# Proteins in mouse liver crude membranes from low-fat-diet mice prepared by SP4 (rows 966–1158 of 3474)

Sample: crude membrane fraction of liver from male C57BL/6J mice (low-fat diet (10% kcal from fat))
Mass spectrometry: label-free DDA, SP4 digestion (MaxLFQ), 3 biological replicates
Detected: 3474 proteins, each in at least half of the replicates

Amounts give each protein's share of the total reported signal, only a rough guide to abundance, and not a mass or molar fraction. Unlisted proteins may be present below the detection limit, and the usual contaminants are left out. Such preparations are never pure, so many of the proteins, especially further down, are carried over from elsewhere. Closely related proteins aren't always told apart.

Gene	Protein	Abundance (ppm)	Usual location
Oplah	5-oxoprolinase	110	cytoplasm and cytosol
Nono	Non-POU domain-containing octamer-binding protein	110	nucleus and nucleolus
Cyp4a12a	Cytochrome P450 4A12A	110	endoplasmic reticulum and microsome membrane
Tpp2	Tripeptidyl-peptidase 2	110	cytoplasm and nucleus
Gsr	Glutathione reductase, mitochondrial	110	mitochondrion and cytoplasm
S100a10	Protein S100-A10	110	
Arpc2	Actin-related protein 2/3 complex subunit 2	110	cytoplasm and cytoskeleton
Akr1c18	Aldo-keto reductase family 1 member C18	110	cytoplasm
Sec31a	Protein transport protein Sec31A	110	cytoplasm and cytoplasmic vesicle
Amt	Aminomethyltransferase, mitochondrial	110	mitochondrion
Ptgr3	Prostaglandin reductase-3	110	peroxisome
Farsa	Phenylalanine--tRNA ligase alpha subunit	110	cytoplasm
Glod4	Glyoxalase domain-containing protein 4	110	mitochondrion
Timm13	Mitochondrial import inner membrane translocase subunit Tim13	110	mitochondrion
Gpt2	Alanine aminotransferase 2	110	
A1cf	APOBEC1 complementation factor	110	nucleus and endoplasmic reticulum
Snrpd2	Small nuclear ribonucleoprotein Sm D2	110	cytoplasm and cytosol
Anpep	Aminopeptidase N	110	cell membrane
Ndufa1	NADH dehydrogenase [ubiquinone] 1 alpha subcomplex subunit 1	110	mitochondrion
Eif4a3	Eukaryotic initiation factor 4A-III	110	nucleus and cytoplasm
Gstt3	Glutathione S-transferase theta-3	110	cytoplasm
Cenpv	Centromere protein V	110	chromosome and centromere
Gamt	Guanidinoacetate N-methyltransferase	110	cell projection and microvillus
Psme2	Proteasome activator complex subunit 2	110	
Fahd1	Oxaloacetate tautomerase FAHD1, mitochondrial	110	mitochondrion and cytoplasm
Set	Protein SET	110	cytoplasm and cytosol
Rmdn1	Regulator of microtubule dynamics protein 1	110	cytoplasm and cytoskeleton
Farsb	Phenylalanine--tRNA ligase beta subunit	110	cytoplasm
Tomm20	Mitochondrial import receptor subunit TOM20 homolog	110	mitochondrion
Atad3a	ATPase family AAA domain-containing protein 3A	110	mitochondrion
P01864	Ig gamma-2A chain C region secreted form	110	secreted
Ube2n	Ubiquitin-conjugating enzyme E2 N	110	nucleus and cytoplasm
Cdc73	Parafibromin	110	nucleus
Rbmxl1	RNA binding motif protein, X-linked-like-1	110	nucleus
H2-D1	H-2 class I histocompatibility antigen, D-B alpha chain	110	membrane
Scrn2	Secernin-2	110	
Bbox1	Gamma-butyrobetaine dioxygenase	110	cytoplasm
Rab18	Ras-related protein Rab-18	100	endoplasmic reticulum and Golgi
Aldh16a1	Aldehyde dehydrogenase family 16 member A1	100	
Vars1	Valine--tRNA ligase	100	
Tmed4	Transmembrane emp24 domain-containing protein 4	100	endoplasmic reticulum
Ppid	Peptidyl-prolyl cis-trans isomerase D	100	cytoplasm and nucleus
Tmco1	Calcium load-activated calcium channel	100	endoplasmic reticulum and Golgi
Nme1	Nucleoside diphosphate kinase A	100	cytoplasm and nucleus
Ppa2	Inorganic pyrophosphatase 2, mitochondrial	100	mitochondrion
Dad1	Dolichyl-diphosphooligosaccharide--protein glycosyltransferase subunit DAD1	100	endoplasmic reticulum
Snrpd1	Small nuclear ribonucleoprotein Sm D1	100	cytoplasm and cytosol
Apeh	Acylamino-acid-releasing enzyme	100	cytoplasm
Cndp2	Cytosolic non-specific dipeptidase	100	cytoplasm
Opa1	Dynamin-like GTPase OPA1, mitochondrial	100	mitochondrion
Mal2	Protein MAL2	100	cell membrane and apical cell membrane
Rac1	Ras-related C3 botulinum toxin substrate 1	100	cell membrane and melanosome
Slc35d1	Nucleotide sugar transporter SLC35D1	100	endoplasmic reticulum
Gcsh	Glycine cleavage system H protein, mitochondrial	100	mitochondrion
Arf4	ADP-ribosylation factor 4	100	Golgi and membrane
Cfl2	Cofilin-2	100	nucleus and cytoplasm
Cd36	Platelet glycoprotein 4	100	cell membrane and apical cell membrane
Surf4	Surfeit locus protein 4	100	endoplasmic reticulum and Golgi
Sntb1	Beta-1-syntrophin	100	cell membrane and sarcolemma
Eif6	Eukaryotic translation initiation factor 6	100	cytoplasm and nucleus
Fkbp3	Peptidyl-prolyl cis-trans isomerase FKBP3	100	nucleus
Tmem256	Transmembrane protein 256	100	membrane
Ddb1	DNA damage-binding protein 1	100	cytoplasm and nucleus
Coq8a	Atypical kinase COQ8A, mitochondrial	100	mitochondrion
Flna	Filamin-A	100	cytoplasm and cell cortex
Acss2	Acetyl-coenzyme A synthetase, cytoplasmic	100	cytoplasm and cytosol
Xdh	Xanthine dehydrogenase/oxidase	100	cytoplasm and peroxisome
Nampt	Nicotinamide phosphoribosyltransferase	100	nucleus and cytoplasm
Hspa4	Heat shock 70 kDa protein 4	100	cytoplasm
Edc4	Enhancer of mRNA-decapping protein 4	100	cytoplasm and p-body
Hsdl2	Hydroxysteroid dehydrogenase-like protein 2	100	peroxisome and mitochondrion
G3bp1	Ras GTPase-activating protein-binding protein 1	100	cytoplasm and cytosol
Fbl	rRNA 2'-O-methyltransferase fibrillarin	99	nucleus and nucleolus
Chchd2	Coiled-coil-helix-coiled-coil-helix domain-containing protein 2	99	nucleus and mitochondrion
Aimp2	Aminoacyl tRNA synthase complex-interacting multifunctional protein 2	99	cytoplasm and cytosol
Vwa8	von Willebrand factor A domain-containing protein 8	99	mitochondrion
Srsf2	Serine/arginine-rich splicing factor 2	98	nucleus and nucleoplasm
Rap1a	Ras-related protein Rap-1A	98	cell membrane and cell junction
Ap1b1	AP-1 complex subunit beta-1	98	cytoplasmic vesicle and clathrin-coated vesicle membrane
Myh2	Myosin-2	98	cytoplasm and myofibril
Rbp4	Retinol-binding protein 4	98	secreted
Ufc1	Ubiquitin-fold modifier-conjugating enzyme 1	98	
Plpbp	Pyridoxal phosphate homeostasis protein	98	
Pgm3	Phosphoacetylglucosamine mutase	98	
Egfr	Epidermal growth factor receptor	98	cell membrane and endoplasmic reticulum
Yars1	Tyrosine--tRNA ligase, cytoplasmic	98	cytoplasm and nucleus
Ptrh2	Peptidyl-tRNA hydrolase 2, mitochondrial	98	mitochondrion
Fis1	Mitochondrial fission 1 protein	98	mitochondrion and peroxisome
Xpnpep3	Xaa-Pro aminopeptidase 3	97	mitochondrion and cytoplasm
Alyref	THO complex subunit 4	97	nucleus and cytoplasm
Eif3i	Eukaryotic translation initiation factor 3 subunit I	97	cytoplasm
Gstm6	Glutathione S-transferase Mu 6	97	cytoplasm
Fggy	FGGY carbohydrate kinase domain-containing protein	97	
Eif1ax	Eukaryotic translation initiation factor 1A, X-chromosomal	96	cytoplasm
Hdhd2	Haloacid dehalogenase-like hydrolase domain-containing protein 2	96	
Psmb9	Proteasome subunit beta type-9	96	cytoplasm and nucleus
Matr3	Matrin-3	96	nucleus
Cd47	Leukocyte surface antigen CD47	95	cell membrane
Prodh2	Hydroxyproline dehydrogenase	95	
Slc4a1	Band 3 anion transport protein	95	cell membrane and basolateral cell membrane
Cops8	COP9 signalosome complex subunit 8	95	cytoplasm and nucleus
Vcl	Vinculin	95	cell membrane and cell junction
Mtco1	Cytochrome c oxidase subunit 1	95	mitochondrion
Arpc5	Actin-related protein 2/3 complex subunit 5	94	cytoplasm and cytoskeleton
Galt	Galactose-1-phosphate uridylyltransferase	94	
Soat2	Sterol O-acyltransferase 2	94	endoplasmic reticulum
Slc25a42	Mitochondrial coenzyme A transporter SLC25A42	94	mitochondrion
Adrm1	Proteasomal ubiquitin receptor ADRM1	94	cytoplasm and nucleus
Nt5c	5'(3')-deoxyribonucleotidase, cytosolic type	94	cytoplasm
Ddx1	ATP-dependent RNA helicase DDX1	94	nucleus and cytoplasm
Ociad2	OCIA domain-containing protein 2	94	endosome and mitochondrion
P01723	Ig lambda-1 chain V region	94	
Ncln	BOS complex subunit NCLN	94	endoplasmic reticulum
Flnb	Filamin-B	94	cytoplasm and cell cortex
Snrpb	Small nuclear ribonucleoprotein-associated protein B	93	cytoplasm and cytosol
Spcs2	Signal peptidase complex subunit 2	93	endoplasmic reticulum
Abce1	ATP-binding cassette sub-family E member 1	93	cytoplasm and mitochondrion
Slc16a1	Monocarboxylate transporter 1	93	cell membrane and basolateral cell membrane
Arpc1a	Actin-related protein 2/3 complex subunit 1A	93	cytoplasm and cytoskeleton
Ctnna1	Catenin alpha-1	93	cytoplasm and cytoskeleton
Hnrnpa1	Heterogeneous nuclear ribonucleoprotein A1	93	nucleus and cytoplasm
Lrp1	Prolow-density lipoprotein receptor-related protein 1	93	cell membrane and membrane
Pkm	Pyruvate kinase PKM	93	cytoplasm and nucleus
Rab2a	Ras-related protein Rab-2A	93	endoplasmic reticulum and melanosome
Ttr	Transthyretin	93	secreted
Ostc	Oligosaccharyltransferase complex subunit OSTC	93	endoplasmic reticulum and membrane
Psmd12	26S proteasome non-ATPase regulatory subunit 12	93	
Elavl1	ELAV-like protein 1	92	cytoplasm and nucleus
Dynll2	Dynein light chain 2, cytoplasmic	92	cytoplasm and cytoskeleton
Bcl2l13	Bcl-2-like protein 13	92	mitochondrion
Sumo2	Small ubiquitin-related modifier 2	92	nucleus and pml body
Obscn	Obscurin	92	cytoplasm and myofibril
Tardbp	TAR DNA-binding protein 43	92	nucleus and cytoplasm
Cyp4f14	Leukotriene-B4 omega-hydroxylase 3	92	endoplasmic reticulum and microsome membrane
Jchain	Immunoglobulin J chain	92	secreted
Rbp1	Retinol-binding protein 1	92	cytoplasm and lipid droplet
Aimp1	Aminoacyl tRNA synthase complex-interacting multifunctional protein 1	92	nucleus and cytoplasm
Papss2	Bifunctional 3'-phosphoadenosine 5'-phosphosulfate synthase 2	91	
Abcb7	Iron-sulfur clusters transporter ABCB7, mitochondrial	91	mitochondrion
Abhd11	sn-1-specific diacylglycerol lipase ABHD11	91	mitochondrion
Adhfe1	Hydroxyacid-oxoacid transhydrogenase, mitochondrial	91	mitochondrion
Col6a1	Collagen alpha-1(VI) chain	91	secreted and extracellular space
Ggcx	Vitamin K-dependent gamma-carboxylase	91	endoplasmic reticulum
Acot4	Peroxisomal succinyl-coenzyme A thioesterase	91	peroxisome
Cdh2	Cadherin-2	91	cell membrane and sarcolemma
Tmed2	Transmembrane emp24 domain-containing protein 2	91	cytoplasmic vesicle membrane and cytoplasmic vesicle
Ap2s1	AP-2 complex subunit sigma	91	cell membrane and membrane
Cyp2c70	Cytochrome P450 2C70	90	endoplasmic reticulum and microsome membrane
Clpx	ATP-dependent clpX-like chaperone, mitochondrial	90	mitochondrion
Pdcd6ip	Programmed cell death 6-interacting protein	90	cytoplasm and cytosol
Cope	Coatomer subunit epsilon	90	cytoplasm and Golgi
Nsfl1c	NSFL1 cofactor p47	90	nucleus and Golgi
Iigp1	Interferon-inducible GTPase 1	90	cytoplasm and nucleus
Rtcb	RNA-splicing ligase RtcB homolog	90	nucleus and cytoplasm
Clu	Clusterin	90	secreted and nucleus
Hpgd	15-hydroxyprostaglandin dehydrogenase [NAD(+)]	90	cytoplasm
Spcs1	Signal peptidase complex subunit 1	90	endoplasmic reticulum
Vtn	Vitronectin	89	secreted and extracellular space
Fkbp11	Peptidyl-prolyl cis-trans isomerase FKBP11	89	membrane
Coq7	NADPH-dependent 3-demethoxyubiquinone 3-hydroxylase, mitochondrial	89	mitochondrion
Ccdc93	Coiled-coil domain-containing protein 93	89	early endosome
Ddx39b	Spliceosome RNA helicase Ddx39b	89	nucleus and cytoplasm
Ap2b1	AP-2 complex subunit beta	89	cell membrane and membrane
Eif3j1	Eukaryotic translation initiation factor 3 subunit J-A	88	cytoplasm
Arpc1b	Actin-related protein 2/3 complex subunit 1B	88	cytoplasm and cytoskeleton
Hm13	Signal peptide peptidase	88	endoplasmic reticulum and membrane
Slco1a1	Solute carrier organic anion transporter family member 1A1	88	basolateral cell membrane
Tmem41a	Transmembrane protein 41A	88	membrane
Tmem14c	Transmembrane protein 14C	88	mitochondrion
Srpra	Signal recognition particle receptor subunit alpha	87	endoplasmic reticulum
Lmnb1	Lamin-B1	87	nucleus
Lrpprc	Leucine-rich PPR motif-containing protein, mitochondrial	87	mitochondrion and nucleus
Galk1	Galactokinase	87	
Mri1	Methylthioribose-1-phosphate isomerase	87	cytoplasm and nucleus
Pycr3	Pyrroline-5-carboxylate reductase 3	87	cytoplasm
Usp14	Ubiquitin carboxyl-terminal hydrolase 14	86	cytoplasm and cell membrane
Erh	Enhancer of rudimentary homolog	86	nucleus
Pcyox1	Prenylcysteine oxidase 1	86	lysosome
Eif2s2	Eukaryotic translation initiation factor 2 subunit 2	86	cytoplasm and cytosol
Apoh	Beta-2-glycoprotein 1	86	secreted
Fn1	Fibronectin	86	secreted and extracellular space
Cyp2c23	Cytochrome P450 2C44	86	endoplasmic reticulum and microsome membrane
Thnsl2	Threonine synthase-like 2	86	
Idh3g	Isocitrate dehydrogenase [NAD] subunit gamma 1, mitochondrial	86	mitochondrion
Sfxn5	Sideroflexin-5	86	mitochondrion
Naxe	NAD(P)H-hydrate epimerase	86	mitochondrion and secreted
Scpep1	Retinoid-inducible serine carboxypeptidase	86	secreted
Lgmn	Legumain	86	lysosome
Eif5	Eukaryotic translation initiation factor 5	86	cytoplasm
Gpx4	Phospholipid hydroperoxide glutathione peroxidase GPX4	86	mitochondrion and cytoplasm
Nsdhl	Sterol-4-alpha-carboxylate 3-dehydrogenase, decarboxylating	85	endoplasmic reticulum and lipid droplet
Dnajc11	DnaJ homolog subfamily C member 11	85	mitochondrion
Ppt1	Palmitoyl-protein thioesterase 1	85	lysosome and secreted